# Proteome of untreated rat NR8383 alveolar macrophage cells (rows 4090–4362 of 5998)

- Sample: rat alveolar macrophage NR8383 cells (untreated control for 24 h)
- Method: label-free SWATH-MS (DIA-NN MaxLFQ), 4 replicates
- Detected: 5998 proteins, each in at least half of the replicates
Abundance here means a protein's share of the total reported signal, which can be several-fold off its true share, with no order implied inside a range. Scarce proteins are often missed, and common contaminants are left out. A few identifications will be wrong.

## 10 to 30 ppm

| gene | name |
| --- | --- |
| A0JPQ7 | Uncharacterized protein C19orf47 homolog |
| AABR07049043.1 | Ribosome biogenesis protein NSA2 homolog |
| Abcc3 | ATP-binding cassette sub-family C member 3 |
| Abcd2 | ATP-binding cassette sub-family D member 2 |
| Acbd6 | Acyl-CoA-binding domain-containing protein 6 |
| Acsbg1 | Long-chain-fatty-acid--CoA ligase ACSBG1 |
| Actr1b | Actin related protein 1B |
| Actr5 | Actin related protein 5 |
| Agpat2 | 1-acyl-sn-glycerol-3-phosphate acyltransferase |
| Ahsa2 | Activator of HSP90 ATPase homolog 2 |
| Aida | Axin interactor, dorsalization associated |
| Akap10 | A-kinase anchoring protein 10 |
| Akr7a3 | Aldo-keto reductase family 7 member A3 |
| Alg11 | GDP-Man:Man(3)GlcNAc(2)-PP-Dol alpha-1,2-mannosyltransferase |
| Amfr | Autocrine motility factor receptor |
| Anapc5 | Anaphase-promoting complex subunit 5 |
| Anapc7 | Anaphase promoting complex subunit 7 |
| Ankrd13a | Ankyrin repeat domain 13a |
| Anks1a | Ankyrin repeat and sterile alpha motif domain containing 1A |
| Ap3s2 | Adaptor related protein complex 3 subunit sigma 2 |
| Ap5m1 | AP-5 complex subunit mu-1 |
| Ap5s1 | Adaptor related protein complex 5 subunit sigma 1 |
| Arid1b | AT-rich interaction domain 1B |
| Armh3 | Armadillo-like helical domain containing 3 |
| Armt1 | Damage-control phosphatase ARMT1 |
| Arsa | Arylsulfatase A |
| Atf7ip | Activating transcription factor 7 interacting protein |
| Atp6v1b1 | Vacuolar proton pump subunit B |
| B1WC88 | UPF0729 protein C18orf32 homolog |
| Bcs1l | Mitochondrial chaperone BCS1 |
| Bptf | Bromodomain PHD finger transcription factor |
| Caap1 | Caspase activity and apoptosis inhibitor 1 |
| Camkmt | Calmodulin-lysine N-methyltransferase |
| Camlg | Guided entry of tail-anchored proteins factor CAMLG |
| Ccdc127 | Coiled-coil domain-containing protein 127 |
| Ccdc43 | Coiled-coil domain-containing protein 43 |
| Ccnt1 | Cyclin-T1 |
| Ccpg1 | Cell cycle progression 1 |
| Cd200r1l | CD200 receptor 1-like |
| Cd55 | CD55 molecule (Cromer blood group) |
| Cdc27 | Cell division cycle protein 27 homolog |
| Cdc42ep4 | CDC42 effector protein 4 |
| Cep43 | Centrosomal protein 43 |
| Chd1l | Chromodomain helicase DNA binding protein 1-like |
| Chd3 | DNA helicase |
| Chek2 | Checkpoint kinase 2 |
| Chmp5 | Charged multivesicular body protein 5 |
| Chmp7 | Charged multivesicular body protein 7 |
| Chuk | IkappaB kinase |
| Crbn | Protein cereblon |
| Crybg3 | Crystallin beta-gamma domain containing 3 |
| Csf1r | Macrophage colony-stimulating factor 1 receptor |
| Csnk1g1 | Casein kinase I isoform gamma-1 |
| Cwc27 | Spliceosome-associated protein CWC27 homolog |
| Daglb | Diacylglycerol lipase-beta |
| Dcun1d5 | DCN1-like protein 5 |
| Ddx20 | RNA helicase |
| Ddx56 | ATP-dependent RNA helicase |
| Dennd3 | DENN domain containing 3 |
| Dgka | Diacylglycerol kinase alpha |
| Dhx16 | RNA helicase |
| Dhx35 | RNA helicase |
| Dhx36 | ATP-dependent DNA/RNA helicase DHX36 |
| Dhx38 | RNA helicase |
| Dmap1 | DNA methyltransferase 1-associated protein 1 |
| Dnaaf5 | Dynein, axonemal, assembly factor 5 |
| Dock4 | Dedicator of cytokinesis 4 |
| Egln1 | Egl nine homolog 1 |
| Elf1 | E74 like ETS transcription factor 1 |
| Ell | Elongation factor for RNA polymerase II |
| Elmod2 | ELMO domain containing 2 |
| ENSRNOG00000062438 | Importin 11 |
| ENSRNOG00000066862 | C3H1-type domain-containing protein |
| ENSRNOG00000068856 | Glyceraldehyde 3-phosphate dehydrogenase catalytic domain-containing protein |
| Ep400 | E1A binding protein p400 |
| Erlec1 | Endoplasmic reticulum lectin |
| Exd2 | Exonuclease 3'-5' domain containing 2 |
| Exosc2 | Ribosomal RNA-processing protein 4 |
| Fam234a | Protein FAM234A |
| Fbxo38 | F-box protein 38 |
| Fbxw17 | F-box and WD-40 domain protein 17 |
| Fgd3 | FYVE, RhoGEF and PH domain containing 3 |
| Fgd4 | FYVE, RhoGEF and PH domain-containing protein 4 |
| Fnbp4 | Formin binding protein 4 |
| Ganc | Glucosidase, alpha |
| Gdpd1 | Lysophospholipase D GDPD1 |
| Gemin5 | Gem (nuclear organelle) associated protein 5 |
| Gna11 | Guanine nucleotide-binding protein subunit alpha-11 |
| Gna15 | Guanine nucleotide-binding protein subunit alpha-15 |
| Gne | Bifunctional UDP-N-acetylglucosamine 2-epimerase/N-acetylmannosamine kinase |
| Golga4 | Golgin subfamily A member 4 |
| Gtf2f1 | General transcription factor IIF subunit 1 |
| Hars2 | histidine--tRNA ligase |
| Hdac2 | Histone deacetylase 2 |
| Heatr3 | HEAT repeat containing 3 |
| Herc1 | HECT and RLD domain containing E3 ubiquitin protein ligase family member 1 |
| Herc2 | HECT-type E3 ubiquitin transferase |
| Hsbp1 | Heat shock factor-binding protein 1 |
| Hsf1 | Heat shock transcription factor 1 |
| Hspbp1 | Hsp70-binding protein 1 |
| Impact | Protein IMPACT |
| Inpp4a | Inositol polyphosphate-4-phosphatase type I A |
| Ints6 | Integrator complex subunit 6 |
| Isy1 | Pre-mRNA-splicing factor ISY1 homolog |
| Itprid2 | ITPR interacting domain containing 2 |
| Kat6a | Histone acetyltransferase KAT6A |
| Kctd12b | Similar to potassium channel tetramerisation domain containing 12b |
| Kdm3a | Lysine-specific demethylase 3A |
| Kifap3 | Kinesin-associated protein 3 |
| Kntc1 | Kinetochore associated 1 |
| Krit1 | KRIT1, ankyrin repeat containing |
| Lcmt1 | Leucine carboxyl methyltransferase 1 |
| Lgals8 | Galectin-8 |
| Limd1 | LIM domain-containing protein 1 |
| Lrba | LPS responsive beige-like anchor protein |
| Lrrc40 | Leucine rich repeat containing 40 |
| Map3k7 | Mitogen-activated protein kinase kinase kinase 7 |
| Mark3 | MAP/microtubule affinity-regulating kinase 3 |
| Mbd2 | Methyl-CpG binding domain protein 2 |
| Mcmbp | Mini-chromosome maintenance complex-binding protein |
| Med1 | Mediator of RNA polymerase II transcription subunit 1 |
| Mettl16 | U6 small nuclear RNA (adenine-(43)-N(6))-methyltransferase |
| Mideas | Mitotic deacetylase associated SANT domain protein |
| Mief1 | Mitochondrial dynamics protein MID51 |
| Mlf2 | Myeloid leukemia factor 2 |
| Mlh1 | DNA mismatch repair protein Mlh1 |
| Mpv17l2 | MPV17 mitochondrial inner membrane protein like 2 |
| Mrpl43 | Large ribosomal subunit protein mL43 |
| Mrpl49 | Large ribosomal subunit protein mL49 |
| Mrps15 | Small ribosomal subunit protein uS15m |
| Mrrf | Ribosome-recycling factor, mitochondrial |
| Mtmr1 | Phosphatidylinositol-3,5-bisphosphate 3-phosphatase |
| Mvb12a | Multivesicular body subunit 12A |
| Myo9a | Unconventional myosin-IXa |
| Naa16 | N(alpha)-acetyltransferase 16, NatA auxiliary subunit |
| Nckap5l | NCK-associated protein 5-like |
| Ndufaf1 | Complex I intermediate-associated protein 30, mitochondrial |
| Nelfa | Negative elongation factor complex member A |
| Nfatc1 | Nuclear factor of activated T-cells 1 |
| Nfkbie | NFKB inhibitor epsilon |
| Nfyb | Nuclear transcription factor Y subunit beta |
| Nhp2 | Ribonucloprotein |
| Noc4l | Nucleolar complex protein 4 homolog |
| Nol3 | Nucleolar protein 3 |
| Nol9 | Nucleolar protein 9 |
| Nom1 | Nucleolar protein with MIF4G domain 1 |
| Nrcam | Neuronal cell adhesion molecule |
| Nsa2 | Ribosome biogenesis protein NSA2 homolog |
| Nsun6 | NOP2/Sun RNA methyltransferase 6 |
| Nubpl | Nucleotide binding protein-like |
| Nup188 | Nucleoporin 188 |
| Oma1 | Metalloendopeptidase OMA1, mitochondrial |
| Osbpl2 | Oxysterol-binding protein |
| Pals2 | Membrane palmitoylated protein 6 |
| Pan2 | PAN2-PAN3 deadenylation complex catalytic subunit Pan2 |
| Parg | Poly(ADP-ribose) glycohydrolase |
| Parp10 | Poly [ADP-ribose] polymerase |
| Pbxip1 | Pre-B-cell leukemia transcription factor-interacting protein 1 |
| Pde4dip | Myomegalin |
| Pdzd8 | PDZ domain containing 8 |
| Pex1 | Peroxisomal ATPase PEX1 |
| Pex6 | Peroxisomal ATPase PEX6 |
| Pgs1 | CDP-diacylglycerol--glycerol-3-phosphate 3-phosphatidyltransferase |
| Pi16 | Peptidase inhibitor 16 |
| Pik3r3 | Phosphatidylinositol 3-kinase regulatory subunit gamma |
| Pik3r5 | Phosphoinositide-3-kinase, regulatory subunit 5 |
| Plpp6 | Polyisoprenoid diphosphate/phosphate phosphohydrolase PLPP6 |
| Plscr3 | Phospholipid scramblase 3 |
| Polr1a | DNA-directed RNA polymerase I subunit RPA1 |
| Polr2j | RNA polymerase II subunit J |
| Ppfia1 | PTPRF interacting protein alpha 1 |
| Ppif | Peptidyl-prolyl cis-trans isomerase F, mitochondrial |
| Ppp2r5e | Serine/threonine-protein phosphatase 2A 56 kDa regulatory subunit |
| Ppp6r2 | Protein phosphatase 6, regulatory subunit 2 |
| Prepl | Prolyl endopeptidase-like |
| Prkca | Protein kinase C alpha type |
| Prmt7 | Protein arginine N-methyltransferase 7 |
| Prpf18 | Pre-mRNA-splicing factor 18 |
| Prpf39 | Pre-mRNA processing factor 39 |
| Psmg3 | Proteasome assembly chaperone 3 |
| Ptges2 | Prostaglandin E synthase 2 |
| Ptrhd1 | aminoacyl-tRNA hydrolase |
| Rab2b | RAB2B, member RAS oncogene family |
| Rapgef6 | Rap guanine nucleotide exchange factor 6 |
| Rb1cc1 | RB1-inducible coiled-coil 1 |
| Rbm6 | RNA binding motif protein 6 |
| Rbm8a | RNA-binding protein 8A |
| Rbmx2 | RNA-binding motif protein, X-linked 2 |
| Reps2 | RALBP1 associated Eps domain containing protein 2 |
| RGD1310429 | Similar to Protein Njmu-R1 |
| Rif1 | Replication timing regulatory factor 1 |
| Rilp | Rab interacting lysosomal protein |
| Rpa3 | Replication protein A3 |
| Rsbn1l | Round spermatid basic protein 1-like |
| RT1-CE1 | RT1 class Ia, locus A2 |
| Rubcn | Rubicon autophagy regulator |
| Saal1 | Bq135360 |
| Saraf | Store-operated calcium entry-associated regulatory factor |
| Scaf1 | Splicing factor, arginine/serine-rich 19 |
| Scrn3 | Secernin 3 |
| Sdhc | Succinate dehydrogenase cytochrome b560 subunit, mitochondrial |
| Senp1 | SUMO specific peptidase 1 |
| Sergef | Secretion regulating guanine nucleotide exchange factor |
| Sestd1 | SEC14 and spectrin domain containing 1 |
| Sh3glb2 | Endophilin-B2 |
| Slc16a3 | Monocarboxylate transporter 4 |
| Slc25a51 | Mitochondrial nicotinamide adenine dinucleotide transporter SLC25A51 |
| Slc26a2 | Sulfate transporter |
| Slc29a3 | Equilibrative nucleoside transporter 3 |
| Slc66a3 | Solute carrier family 66 member 3 |
| Slc6a12 | Sodium- and chloride-dependent betaine transporter |
| Slfn2 | Schlafen family member 2 |
| Smg9 | Nonsense-mediated mRNA decay factor SMG9 |
| Sp3 | Sp3 transcription factor |
| Spast | Spastin |
| Sphk2 | Sphingosine kinase 2 |
| Spire1 | Spire-type actin nucleation factor 1 |
| Stag1 | Cohesin subunit SA |
| Stbd1 | Starch-binding domain-containing protein 1 |
| Sun1 | Sad1 and UNC84 domain containing 1 |
| Supv3l1 | ATP-dependent RNA helicase SUPV3L1, mitochondrial |
| Syne1 | Spectrin repeat containing, nuclear envelope 1 |
| Tacc2 | Transforming, acidic coiled-coil containing protein 2 |
| Tarbp2 | RISC-loading complex subunit TARBP2 |
| Tbc1d24 | TBC1 domain family member 24 |
| Tbc1d2b | TBC1 domain family, member 2B |
| Tbc1d4 | TBC1 domain family, member 4 |
| Terf2ip | Telomeric repeat-binding factor 2-interacting protein 1 |
| Tgfb1 | Transforming growth factor beta-1 proprotein |
| Tia1 | TIA1 cytotoxic granule-associated RNA binding protein |
| Timm21 | Mitochondrial import inner membrane translocase subunit Tim21 |
| Tm7sf3 | Transmembrane 7 superfamily member 3 |
| Tmem147 | BOS complex subunit TMEM147 |
| Tmem62 | Transmembrane protein 62 |
| Tmem9b | TMEM9 domain family, member B |
| Tpk1 | Thiamine pyrophosphokinase |
| Trim65 | Tripartite motif-containing 65 |
| Trio | Triple functional domain protein |
| Trmt5 | tRNA (guanine(37)-N1)-methyltransferase |
| Trrap | Transformation/transcription domain-associated protein |
| Tsc22d4 | TSC22 domain family protein 4 |
| Tstd3 | Thiosulfate sulfurtransferase like domain containing 3 |
| Ttc9 | Tetratricopeptide repeat domain 9 |
| Tubgcp2 | Gamma-tubulin complex component |
| Txnrd3 | thioredoxin-disulfide reductase |
| Ubr1 | E3 ubiquitin-protein ligase |
| Ubr7 | Ubiquitin protein ligase E3 component n-recognin 7 |
| Ubxn1 | UBX domain-containing protein 1 |
| Uprt | Uracil phosphoribosyltransferase homolog |
| Uqcc1 | Ubiquinol-cytochrome c reductase complex assembly factor 1 |
| Urgcp | Upregulator of cell proliferation |
| Uros | uroporphyrinogen-III synthase |
| Utp20 | UTP20 small subunit processome component |
| Vamp2 | Vesicle-associated membrane protein 2 |
| Virma | Vir like m6A methyltransferase associated |
| Vps13a | Vacuolar protein sorting 13 homolog A |
| Wdfy2 | WD repeat and FYVE domain containing 2 |
| Wdr13 | Uncharacterized protein |
| Wdr45 | WD repeat domain phosphoinositide-interacting protein 4 |
| Wdr74 | WD repeat domain 74 |
| Wdr75 | WD repeat domain 75 |
| Wipf1 | WAS/WASL-interacting protein family member 1 |
| Wrn | DNA helicase |
| Xiap | E3 ubiquitin-protein ligase XIAP |
| Yeats4 | YEATS domain containing 4 |
| Zcchc8 | Zinc finger CCHC domain-containing protein 8 |
| Zfp330 | Zinc finger protein 330 |
| Zfp512 | Zinc finger protein 512 |
| Zfyve16 | Zinc finger FYVE-type containing 16 |
| Zmynd8 | Zinc finger, MYND-type containing 8 |
| Znf384 | Zinc finger protein 384 |
| Zng1 | Zinc-regulated GTPase metalloprotein activator 1 |
| Znrf2 | Zinc and ring finger 2 |